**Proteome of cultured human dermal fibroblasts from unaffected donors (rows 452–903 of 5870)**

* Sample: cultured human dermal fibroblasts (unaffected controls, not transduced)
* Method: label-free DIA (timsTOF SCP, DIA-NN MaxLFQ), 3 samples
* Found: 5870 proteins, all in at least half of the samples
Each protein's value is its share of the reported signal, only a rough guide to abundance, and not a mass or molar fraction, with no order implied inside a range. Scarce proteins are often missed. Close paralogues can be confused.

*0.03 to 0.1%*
gene	accession	protein name
ACAA1	P09110	3-ketoacyl-CoA thiolase, peroxisomal
ACAA2	P42765	3-ketoacyl-CoA thiolase, mitochondrial
ACAT1	P24752	Acetyl-CoA acetyltransferase, mitochondrial
ACTR1A	P61163	Alpha-centractin
ACTR2	P61160	Actin-related protein 2
ACTR3	P61158	Actin-related protein 3
AHCY	P23526	Adenosylhomocysteinase
AK2	P54819	Adenylate kinase 2, mitochondrial
AKR1B1	P15121	Aldo-keto reductase family 1 member B1
ALDH1L2	Q3SY69	Mitochondrial 10-formyltetrahydrofolate dehydrogenase
ALYREF	Q86V81	THO complex subunit 4
APRT	P07741	Adenine phosphoribosyltransferase
ARL8B	Q9NVJ2	ADP-ribosylation factor-like protein 8B
ARPC3	O15145	Actin-related protein 2/3 complex subunit 3
ARPC4	P59998	Actin-related protein 2/3 complex subunit 4
ATP2B3	Q16720	Plasma membrane calcium-transporting ATPase 3
ATP5F1C	P36542	ATP synthase F(1) complex subunit gamma, mitochondrial
ATP5MF	P56134	ATP synthase F(0) complex subunit f, mitochondrial
ATP5MG	O75964	ATP synthase F(0) complex subunit g, mitochondrial
ATP6V1H	Q9UI12	V-type proton ATPase subunit H
BAG2	O95816	BAG family molecular chaperone regulator 2
BCAP29	Q9UHQ4	B-cell receptor-associated protein 29
BCAP31	P51572	B-cell receptor-associated protein 31
CALM1/CALM2/CALM3	P0DP23	Calmodulin-1
CAMK2D	Q13557	Calcium/calmodulin-dependent protein kinase type II subunit delta
CBX3	Q13185	Chromobox protein homolog 3
CCN1	O00622	CCN family member 1
CCN2	P29279	CCN family member 2
CCT2	P78371	T-complex protein 1 subunit beta
CCT4	P50991	T-complex protein 1 subunit delta
CCT7	Q99832	T-complex protein 1 subunit eta
CCT8	P50990	T-complex protein 1 subunit theta
CD109	Q6YHK3	CD109 antigen
CD99	P14209	CD99 antigen
CDH11	P55287	Cadherin-11
CHCHD3	Q9NX63	MICOS complex subunit MIC19
CIRBP	Q14011	Cold-inducible RNA-binding protein
CNN1	P51911	Calponin-1
COPB2	P35606	Coatomer subunit beta'
COPG1	Q9Y678	Coatomer subunit gamma-1
COX17	Q14061	Cytochrome c oxidase copper chaperone
COX5A	P20674	Cytochrome c oxidase subunit 5A, mitochondrial
CSRP1	P21291	Cysteine and glycine-rich protein 1
CSRP2	Q16527	Cysteine and glycine-rich protein 2
CTNND1	O60716	Catenin delta-1
CTSL	P07711	Procathepsin L
DAB2	P98082	Disabled homolog 2
DCTN2	Q13561	Dynactin subunit 2
DDX3X	O00571	ATP-dependent RNA helicase DDX3X
DPP7	Q9UHL4	Dipeptidyl peptidase 2
DYNC1H1	Q14204	Cytoplasmic dynein 1 heavy chain 1
DYNC1I2	Q13409	Cytoplasmic dynein 1 intermediate chain 2
DYNLRB1	Q9NP97	Dynein light chain roadblock-type 1
EEF1G	P26641	Elongation factor 1-gamma
EIF4A1	P60842	Eukaryotic initiation factor 4A-I
EIF4G1	Q04637	Eukaryotic translation initiation factor 4 gamma 1
ENG	P17813	Endoglin
EPB41L2	O43491	Band 4.1-like protein 2
EPRS1	P07814	Bifunctional glutamate/proline--tRNA ligase
ERO1A	Q96HE7	ERO1-like protein alpha
ETFA	P13804	Electron transfer flavoprotein subunit alpha, mitochondrial
FERMT2	Q96AC1	Fermitin family homolog 2
FGF2	P09038	Fibroblast growth factor 2
FKBP1A	P62942	Peptidyl-prolyl cis-trans isomerase FKBP1A
FKBP7	Q9Y680	Peptidyl-prolyl cis-trans isomerase FKBP7
G3BP1	Q13283	Ras GTPase-activating protein-binding protein 1
GLO1	Q04760	Lactoylglutathione lyase
GLUD1	P00367	Glutamate dehydrogenase 1, mitochondrial
GNB1	P62873	Guanine nucleotide-binding protein G(I)/G(S)/G(T) subunit beta-1
GNG5	P63218	Guanine nucleotide-binding protein G(I)/G(S)/G(O) subunit gamma-5
HADHB	P55084	Trifunctional enzyme subunit beta, mitochondrial
HDGFL2	Q7Z4V5	Hepatoma-derived growth factor-related protein 2
HIBADH	P31937	3-hydroxyisobutyrate dehydrogenase, mitochondrial
HLA-A	P04439	HLA class I histocompatibility antigen, A alpha chain
HMGA1	P17096	High mobility group protein HMG-I/HMG-Y
HMGN1	P05114	Non-histone chromosomal protein HMG-14
HNRNPUL2	Q1KMD3	Heterogeneous nuclear ribonucleoprotein U-like protein 2
HSD17B4	P51659	Peroxisomal multifunctional enzyme type 2
HSPA1L	P34931	Heat shock 70 kDa protein 1-like
HSPB7	Q9UBY9	Heat shock protein beta-7
HSPE1	P61604	10 kDa heat shock protein, mitochondrial
IFI16	Q16666	Gamma-interferon-inducible protein 16
ILK	Q13418	Scaffold protein ILK
ITGA1	P56199	Integrin alpha-1
ITGA2	P17301	Integrin alpha-2
ITGAV	P06756	Integrin alpha-V
ITGB5	P18084	Integrin beta-5
KHSRP	Q92945	Far upstream element-binding protein 2
KIF5B	P33176	Kinesin-1 heavy chain
KRT2	P35908	Keratin, type II cytoskeletal 2 epidermal
KRT9	P35527	Keratin, type I cytoskeletal 9
LAMTOR3	Q9UHA4	Ragulator complex protein LAMTOR3
LAP3	P28838	Cytosol aminopeptidase
LASP1	Q14847	LIM and SH3 domain protein 1
LETM1	O95202	Mitochondrial proton/calcium exchanger protein
LMCD1	Q9NZU5	LIM and cysteine-rich domains protein 1
LRPAP1	P30533	Alpha-2-macroglobulin receptor-associated protein
LRRFIP1	Q32MZ4	Leucine-rich repeat flightless-interacting protein 1
LTBP1	Q14766	Latent-transforming growth factor beta-binding protein 1
MACROH2A1	O75367	Core histone macro-H2A.1
MAP1B	P46821	Microtubule-associated protein 1B
MAP4	P27816	Microtubule-associated protein 4
MARS1	P56192	Methionine--tRNA ligase, cytoplasmic
MESD	Q14696	LRP chaperone MESD
MIF	P14174	Macrophage migration inhibitory factor
MXRA7	P84157	Matrix-remodeling-associated protein 7
NEXN	Q0ZGT2	Nexilin
NIBAN2	Q96TA1	Protein Niban 2
NOP58	Q9Y2X3	Nucleolar protein 58
NSF	P46459	Vesicle-fusing ATPase
NUCB1	Q02818	Nucleobindin-1
NUCB2	P80303	Nucleobindin-2
OAT	P04181	Ornithine aminotransferase, mitochondrial
OCC1	Q8TAD7	Overexpressed in colon carcinoma 1 protein
OGDH	Q02218	2-oxoglutarate dehydrogenase complex component E1
P3H1	Q32P28	Prolyl 3-hydroxylase 1
PALLD	Q8WX93	Palladin
PALM2AKAP2	Q9Y2D5	PALM2-AKAP2 fusion protein
PCBP2	Q15366	Poly(rC)-binding protein 2
PCOLCE	Q15113	Procollagen C-endopeptidase enhancer 1
PDAP1	Q13442	28 kDa heat- and acid-stable phosphoprotein
PFN2	P35080	Profilin-2
PGRMC1	O00264	Membrane-associated progesterone receptor component 1
PGRMC2	O15173	Membrane-associated progesterone receptor component 2
PHB1	P35232	Prohibitin 1
PHB2	Q99623	Prohibitin-2
PODXL	O00592	Podocalyxin
PPP1CB	P62140	Serine/threonine-protein phosphatase PP1-beta catalytic subunit
PPP2R1A	P30153	Serine/threonine-protein phosphatase 2A 65 kDa regulatory subunit A alpha isoform
PRCP	P42785	Lysosomal Pro-X carboxypeptidase
PRKAR2A	P13861	cAMP-dependent protein kinase type II-alpha regulatory subunit
PRKDC	P78527	DNA-dependent protein kinase catalytic subunit
PRMT1	Q99873	Protein arginine N-methyltransferase 1
PRPS1	P60891	Ribose-phosphate pyrophosphokinase 1
PSAT1	Q9Y617	Phosphoserine aminotransferase
PSMA2	P25787	Proteasome subunit alpha type-2
PSMA4	P25789	Proteasome subunit alpha type-4
PSMA7	O14818	Proteasome subunit alpha type-7
PSMC3	P17980	26S proteasome regulatory subunit 6A
PSMD1	Q99460	26S proteasome non-ATPase regulatory subunit 1
PSMD11	O00231	26S proteasome non-ATPase regulatory subunit 11
PSMD6	Q15008	26S proteasome non-ATPase regulatory subunit 6
PSPC1	Q8WXF1	Paraspeckle component 1
PTMS	P20962	Parathymosin
PTRH2	Q9Y3E5	Peptidyl-tRNA hydrolase 2, mitochondrial
RAB10	P61026	Ras-related protein Rab-10
RAB14	P61106	Ras-related protein Rab-14
RAB21	Q9UL25	Ras-related protein Rab-21
RAB2A	P61019	Ras-related protein Rab-2A
RAB8A	P61006	Ras-related protein Rab-8A
RAC1	P63000	Ras-related C3 botulinum toxin substrate 1
RAC2	P15153	Ras-related C3 botulinum toxin substrate 2
RACK1	P63244	Small ribosomal subunit protein RACK1
RAI14	Q9P0K7	Ankycorbin
RARS1	P54136	Arginine--tRNA ligase, cytoplasmic
RBM14	Q96PK6	RNA-binding protein 14
RECK	O95980	Reversion-inducing cysteine-rich protein with Kazal motifs
RHOG	P84095	Rho-related GTP-binding protein RhoG
RPL23	P62829	Large ribosomal subunit protein uL14
RPN2	P04844	Dolichyl-diphosphooligosaccharide--protein glycosyltransferase subunit 2
RPS15A	P62244	Small ribosomal subunit protein uS8
RPS20	P60866	Small ribosomal subunit protein uS10
RPS21	P63220	Small ribosomal subunit protein eS21
RPS23	P62266	Small ribosomal subunit protein uS12
RPS29	P62273	Small ribosomal subunit protein uS14
RPSA	P08865	Small ribosomal subunit protein uS2
RTCB	Q9Y3I0	RNA-splicing ligase RtcB homolog
RTN3	O95197	Reticulon-3
S100A13	Q99584	Protein S100-A13
S100A16	Q96FQ6	Protein S100-A16
SCFD1	Q8WVM8	Sec1 family domain-containing protein 1
SDHA	P31040	Succinate dehydrogenase [ubiquinone] flavoprotein subunit, mitochondrial
SEC22B	O75396	Vesicle-trafficking protein SEC22b
SEC23A	Q15436	Protein transport protein Sec23A
SEC24D	O94855	Protein transport protein Sec24D
SEC31A	O94979	Protein transport protein Sec31A
SEPTIN9	Q9UHD8	Septin-9
SERPINB2	P05120	Plasminogen activator inhibitor 2
SF3B5	Q9BWJ5	Splicing factor 3B subunit 5
SGCB	Q16585	Beta-sarcoglycan
SGCD	Q92629	Delta-sarcoglycan
SH3BGRL3	Q9H299	SH3 domain-binding glutamic acid-rich-like protein 3
SLC3A2	P08195	Amino acid transporter heavy chain SLC3A2
SNRPE	P62304	Small nuclear ribonucleoprotein E
SRP9	P49458	Signal recognition particle 9 kDa protein
SRSF1	Q07955	Serine/arginine-rich splicing factor 1
SSB	P05455	Lupus La protein
TFG	Q92734	Protein TFG
TGM2	P21980	Protein-glutamine gamma-glutamyltransferase 2
TMOD3	Q9NYL9	Tropomodulin-3
TOR1AIP1	Q5JTV8	Torsin-1A-interacting protein 1
TPD52L2	O43399	Tumor protein D54
TPP1	O14773	Tripeptidyl-peptidase 1
TPT1	P13693	Translationally-controlled tumor protein
TUBB3	Q13509	Tubulin beta-3 chain
TWF1	Q12792	Twinfilin-1
TXN	P10599	Thioredoxin
UGP2	Q16851	UTP--glucose-1-phosphate uridylyltransferase
UPF1	Q92900	Regulator of nonsense transcripts 1
UQCRFS1	P47985	Cytochrome b-c1 complex subunit Rieske, mitochondrial
VAPA	Q9P0L0	Vesicle-associated membrane protein-associated protein A
VPS11	Q9H270	Vacuolar protein sorting-associated protein 11 homolog
YARS1	P54577	Tyrosine--tRNA ligase, cytoplasmic
YWHAH	Q04917	14-3-3 protein eta

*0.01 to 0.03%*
symbol	accession	description
ACADVL	P49748	Very long-chain specific acyl-CoA dehydrogenase, mitochondrial
ACLY	P53396	ATP-citrate synthase
ADA	P00813	Adenosine deaminase
ADAM9	Q13443	Disintegrin and metalloproteinase domain-containing protein 9
AGA	P20933	N(4)-(beta-N-acetylglucosaminyl)-L-asparaginase
AGFG1	P52594	Arf-GAP domain and FG repeat-containing protein 1
AGPS	O00116	Alkyldihydroxyacetonephosphate synthase, peroxisomal
AHNAK2	Q8IVF2	Protein AHNAK2
AIFM1	O95831	Apoptosis-inducing factor 1, mitochondrial
AK1	P00568	Adenylate kinase isoenzyme 1
AK4	P27144	Adenylate kinase 4, mitochondrial
AKR1C3	P42330	Aldo-keto reductase family 1 member C3
ALDH1A3	P47895	Retinaldehyde dehydrogenase 3
ALDH7A1	P49419	Alpha-aminoadipic semialdehyde dehydrogenase
ANP32B	Q92688	Acidic leucine-rich nuclear phosphoprotein 32 family member B
APEX1	P27695	DNA repair nuclease/redox regulator APEX1
API5	Q9BZZ5	Apoptosis inhibitor 5
ARCN1	P48444	Coatomer subunit delta
ARHGAP1	Q07960	Rho GTPase-activating protein 1
ARHGAP21	Q5T5U3	Rho GTPase-activating protein 21
ASAH1	Q13510	Acid ceramidase
ATP6V0D1	P61421	V-type proton ATPase subunit d 1
ATP6V1B2	P21281	V-type proton ATPase subunit B, brain isoform
ATP6V1G1	O75348	V-type proton ATPase subunit G 1
BPNT2	Q9NX62	Golgi-resident adenosine 3',5'-bisphosphate 3'-phosphatase
BST1	Q10588	ADP-ribosyl cyclase/cyclic ADP-ribose hydrolase 2
BZW1	Q7L1Q6	eIF5-mimic protein 2
CAPG	P40121	Macrophage-capping protein
CAPRIN1	Q14444	Caprin-1
CAT	P04040	Catalase
CBR1	P16152	Carbonyl reductase [NADPH] 1
CCDC47	Q96A33	PAT complex subunit CCDC47
CCDC80	Q76M96	Coiled-coil domain-containing protein 80
CD46	P15529	Membrane cofactor protein
CEMIP	Q8WUJ3	Cell migration-inducing and hyaluronan-binding protein
CHP1	Q99653	Calcineurin B homologous protein 1
COL5A1	P20908	Collagen alpha-1(V) chain
COPB1	P53618	Coatomer subunit beta
COPE	O14579	Coatomer subunit epsilon
CORO2B	Q9UQ03	Coronin-2B
COX5B	P10606	Cytochrome c oxidase subunit 5B, mitochondrial
COX7C	P15954	Cytochrome c oxidase subunit 7C, mitochondrial
CRABP2	P29373	Cellular retinoic acid-binding protein 2
CRTAP	O75718	Cartilage-associated protein
CTNNB1	P35222	Catenin beta-1
CYBRD1	Q53TN4	Plasma membrane ascorbate-dependent reductase CYBRD1
DAG1	Q14118	Dystroglycan 1
DAZAP1	Q96EP5	DAZ-associated protein 1
DBI	P07108	Acyl-CoA-binding protein
DDB1	Q16531	DNA damage-binding protein 1
DDX21	Q9NR30	Nucleolar RNA helicase 2
DECR1	Q16698	2,4-dienoyl-CoA reductase [(3E)-enoyl-CoA-producing], mitochondrial
DENR	O43583	Density-regulated protein
DKC1	O60832	H/ACA ribonucleoprotein complex subunit DKC1
DLD	P09622	Dihydrolipoyl dehydrogenase, mitochondrial
DNAJA2	O60884	DnaJ homolog subfamily A member 2
DNAJC3	Q13217	DnaJ homolog subfamily C member 3
EHD1	Q9H4M9	EH domain-containing protein 1
EIF2S1	P05198	Eukaryotic translation initiation factor 2 subunit 1
EIF3A	Q14152	Eukaryotic translation initiation factor 3 subunit A
EIF3CL/EIF3C	B5ME19	Eukaryotic translation initiation factor 3 subunit C-like protein
EIF4G2	P78344	Eukaryotic translation initiation factor 4 gamma 2
ELAVL1	Q15717	ELAV-like protein 1
EMILIN1	Q9Y6C2	EMILIN-1
ENAH	Q8N8S7	Protein enabled homolog
EPB41L3	Q9Y2J2	Band 4.1-like protein 3
EPN1	Q9Y6I3	Epsin-1
ERLIN1	O75477	Erlin-1
ERLIN2	O94905	Erlin-2
EZR	P15311	Ezrin
FAM114A1	Q8IWE2	Protein NOXP20
FAM120A	Q9NZB2	Constitutive coactivator of PPAR-gamma-like protein 1
FAM98A	Q8NCA5	Protein FAM98A
FARP1	Q9Y4F1	FERM, ARHGEF and pleckstrin domain-containing protein 1
FBN1	P35555	Fibrillin-1
FHL1	Q13642	Four and a half LIM domains protein 1
FIS1	Q9Y3D6	Mitochondrial fission 1 protein
FKBP3	Q00688	Peptidyl-prolyl cis-trans isomerase FKBP3
FNDC3B	Q53EP0	Fibronectin type III domain-containing protein 3B
FRMD6	Q96NE9	FERM domain-containing protein 6
FUBP1	Q96AE4	Far upstream element-binding protein 1
FUS	P35637	RNA-binding protein FUS
G3BP2	Q9UN86	Ras GTPase-activating protein-binding protein 2
GARS1	P41250	Glycine--tRNA ligase
GART	P22102	Trifunctional purine biosynthetic protein adenosine-3
GATD3	P0DPI2	Glutamine amidotransferase-like class 1 domain-containing protein 3, mitochondrial
GGH	Q92820	Gamma-glutamyl hydrolase
GJA1	P17302	Gap junction alpha-1 protein
GLG1	Q92896	Golgi apparatus protein 1
GLIPR2	Q9H4G4	Golgi-associated plant pathogenesis-related protein 1
GNB2	P62879	Guanine nucleotide-binding protein G(I)/G(S)/G(T) subunit beta-2
GNG2	P59768	Guanine nucleotide-binding protein G(I)/G(S)/G(O) subunit gamma-2
GOLGB1	Q14789	Golgin subfamily B member 1
GOT2	P00505	Aspartate aminotransferase, mitochondrial
GPX8	Q8TED1	Probable glutathione peroxidase 8
GSTO1	P78417	Glutathione S-transferase omega-1
H1-10	Q92522	Histone H1.10
HCCS	P53701	Holocytochrome c-type synthase
HEBP1	Q9NRV9	Heme-binding protein 1
HINT1	P49773	Adenosine 5'-monophosphoramidase HINT1
HMGB1	P09429	High mobility group protein B1
HMGN2	P05204	Non-histone chromosomal protein HMG-17
HMOX1	P09601	Heme oxygenase 1
HNRNPH3	P31942	Heterogeneous nuclear ribonucleoprotein H3
HSBP1	O75506	Heat shock factor-binding protein 1
HSPA4	P34932	Heat shock 70 kDa protein 4
HSPG2	P98160	Basement membrane-specific heparan sulfate proteoglycan core protein
ILF2	Q12905	Interleukin enhancer-binding factor 2
IMMT	Q16891	MICOS complex subunit MIC60
IMPDH2	P12268	Inosine-5'-monophosphate dehydrogenase 2
IRF2BP1	Q8IU81	Interferon regulatory factor 2-binding protein 1
KRAS	P01116	GTPase KRas
KTN1	Q86UP2	Kinectin
LAMTOR2	Q9Y2Q5	Ragulator complex protein LAMTOR2
LONP1	P36776	Lon protease homolog, mitochondrial
LPXN	O60711	Leupaxin
LRPPRC	P42704	Leucine-rich PPR motif-containing protein, mitochondrial
LRRC15	Q8TF66	Leucine-rich repeat-containing protein 15
LUC7L3	O95232	Luc7-like protein 3
MANF	P55145	Mesencephalic astrocyte-derived neurotrophic factor
MARCKSL1	P49006	MARCKS-related protein
MGST1	P10620	Microsomal glutathione S-transferase 1
MPRIP	Q6WCQ1	Myosin phosphatase Rho-interacting protein
MRPL12	P52815	Large ribosomal subunit protein bL12m
MSRB3	Q8IXL7	Methionine-R-sulfoxide reductase B3
MXRA5	Q9NR99	Matrix-remodeling-associated protein 5
NAPA	P54920	Alpha-soluble NSF attachment protein
NDUFS1	P28331	NADH-ubiquinone oxidoreductase 75 kDa subunit, mitochondrial
NEK7	Q8TDX7	Serine/threonine-protein kinase Nek7
NNT	Q13423	NAD(P) transhydrogenase, mitochondrial
NOMO1	Q15155	BOS complex subunit NOMO1
NOP56	O00567	Nucleolar protein 56
NPC1	O15118	NPC intracellular cholesterol transporter 1
NPLOC4	Q8TAT6	Nuclear protein localization protein 4 homolog
NPTN	Q9Y639	Neuroplastin
NRP1	O14786	Neuropilin-1
NSFL1C	Q9UNZ2	NSFL1 cofactor p47
NUDC	Q9Y266	Nuclear migration protein nudC
NUTF2	P61970	Nuclear transport factor 2
OCIAD1	Q9NX40	OCIA domain-containing protein 1
P3H4	Q92791	Endoplasmic reticulum protein SC65
PABPC1	P11940	Polyadenylate-binding protein 1
PAFAH1B1	P43034	Platelet-activating factor acetylhydrolase IB subunit beta
PARVA	Q9NVD7	Alpha-parvin
PCBP1	Q15365	Poly(rC)-binding protein 1
PCK2	Q16822	Phosphoenolpyruvate carboxykinase [GTP], mitochondrial
PDCD6IP	Q8WUM4	Programmed cell death 6-interacting protein
PDHB	P11177	Pyruvate dehydrogenase E1 component subunit beta, mitochondrial
PDLIM4	P50479	PDZ and LIM domain protein 4
PEBP1	P30086	Phosphatidylethanolamine-binding protein 1
PFDN5	Q99471	Prefoldin subunit 5
PHF5A	Q7RTV0	PHD finger-like domain-containing protein 5A
PHGDH	O43175	D-3-phosphoglycerate dehydrogenase
PICALM	Q13492	Phosphatidylinositol-binding clathrin assembly protein
PLXNB2	O15031	Plexin-B2
PML	P29590	Protein PML
POFUT1	Q9H488	GDP-fucose protein O-fucosyltransferase 1
PON2	Q15165	Serum paraoxonase/arylesterase 2
POSTN	Q15063	Periostin
PSMA1	P25786	Proteasome subunit alpha type-1
PSMA5	P28066	Proteasome subunit alpha type-5
PSMA6	P60900	Proteasome subunit alpha type-6
PSMB6	P28072	Proteasome subunit beta type-6
PSMB7	Q99436	Proteasome subunit beta type-7
PSMC1	P62191	26S proteasome regulatory subunit 4
PSMC6	P62333	26S proteasome regulatory subunit 10B
PSMD12	O00232	26S proteasome non-ATPase regulatory subunit 12
PSMD3	O43242	26S proteasome non-ATPase regulatory subunit 3
PSMD7	P51665	26S proteasome non-ATPase regulatory subunit 7
PSME2	Q9UL46	Proteasome activator complex subunit 2
PTK7	Q13308	Inactive tyrosine-protein kinase 7
PTMA	P06454	Prothymosin alpha
PURA	Q00577	Transcriptional activator protein Pur-alpha
PYGL	P06737	Glycogen phosphorylase, liver form
PYM1	Q9BRP8	Partner of Y14 and mago
RAB13	P51153	Ras-related protein Rab-13
RAB18	Q9NP72	Ras-related protein Rab-18
RAB32	Q13637	Ras-related protein Rab-32
RAB5B	P61020	Ras-related protein Rab-5B
RAB6A	P20340	Ras-related protein Rab-6A
RALA	P11233	Ras-related protein Ral-A
RBBP7	Q16576	Histone-binding protein RBBP7
RDX	P35241	Radixin
RNH1	P13489	Ribonuclease inhibitor
RP2	O75695	Protein XRP2
RPL35	P42766	Large ribosomal subunit protein uL29
RPL36	Q9Y3U8	Large ribosomal subunit protein eL36
RPL36AL	Q969Q0	Ribosomal protein eL42-like
RPS15	P62841	Small ribosomal subunit protein uS19
RPS25	P62851	Small ribosomal subunit protein eS25
RRAS	P10301	Ras-related protein R-Ras
RRAS2	P62070	Ras-related protein R-Ras2
RSL1D1	O76021	Ribosomal L1 domain-containing protein 1
RTRAF	Q9Y224	RNA transcription, translation and transport factor protein
SCAF11	Q99590	Protein SCAF11
SDC2	P34741	Syndecan-2
SDF2	Q99470	Stromal cell-derived factor 2
SDF4	Q9BRK5	45 kDa calcium-binding protein
SDHB	P21912	Succinate dehydrogenase [ubiquinone] iron-sulfur subunit, mitochondrial
SEC11A	P67812	Signal peptidase complex catalytic subunit SEC11A
SEC13	P55735	Protein SEC13 homolog
SERPINE1	P05121	Plasminogen activator inhibitor 1
SF1	Q15637	Splicing factor 1
SF3A1	Q15459	Splicing factor 3A subunit 1
SKP1	P63208	S-phase kinase-associated protein 1
SLC39A7	Q92504	Zinc transporter SLC39A7
SNRNP70	P08621	U1 small nuclear ribonucleoprotein 70 kDa
SNRPB2	P08579	U2 small nuclear ribonucleoprotein B''
SNRPF	P62306	Small nuclear ribonucleoprotein F
SNU13	P55769	NHP2-like protein 1
SPART	Q8N0X7	Spartin
SPTLC1	O15269	Serine palmitoyltransferase 1
SRP72	O76094	Signal recognition particle subunit SRP72
SSBP1	Q04837	Single-stranded DNA-binding protein, mitochondrial
STIP1	P31948	Stress-induced-phosphoprotein 1
STX12	Q86Y82	Syntaxin-12
STXBP3	O00186	Syntaxin-binding protein 3
SUB1	P53999	Activated RNA polymerase II transcriptional coactivator p15
SUMO1	P63165	Small ubiquitin-related modifier 1
TARDBP	Q13148	TAR DNA-binding protein 43
TBL2	Q9Y4P3	Transducin beta-like protein 2
TCP1	P17987	T-complex protein 1 subunit alpha
TCP11L1	Q9NUJ3	T-complex protein 11-like protein 1
THRAP3	Q9Y2W1	Thyroid hormone receptor-associated protein 3
TICAM2/TMED7	Q86XR7	TIR domain-containing adapter molecule 2
TIMM13	Q9Y5L4	Mitochondrial import inner membrane translocase subunit Tim13
TIMP3	P35625	Metalloproteinase inhibitor 3
TMEM109	Q9BVC6	Voltage-gated monoatomic cation channel TMEM109
TMEM43	Q9BTV4	Transmembrane protein 43
TMPO	P42166	Lamina-associated polypeptide 2, isoform alpha
TMX2	Q9Y320	Thioredoxin-related transmembrane protein 2
TMX3	Q96JJ7	Protein disulfide-isomerase TMX3
TNS1	Q9HBL0	Tensin-1
TRA2B	P62995	Transformer-2 protein homolog beta
TRIM28	Q13263	Transcription intermediary factor 1-beta
TSR1	Q2NL82	Pre-rRNA-processing protein TSR1 homolog
TUFM	P49411	Elongation factor Tu, mitochondrial
UFM1	P61960	Ubiquitin-fold modifier 1
UGDH	O60701	UDP-glucose 6-dehydrogenase
UQCRC1	P31930	Cytochrome b-c1 complex subunit 1, mitochondrial
UTRN	P46939	Utrophin
VAPB	O95292	Vesicle-associated membrane protein-associated protein B/C
VARS1	P26640	Valine--tRNA ligase
VASN	Q6EMK4	Vasorin
VPS35	Q96QK1	Vacuolar protein sorting-associated protein 35
WARS1	P23381	Tryptophan--tRNA ligase, cytoplasmic
YIPF5	Q969M3	Protein YIPF5
ZFR	Q96KR1	Zinc finger RNA-binding protein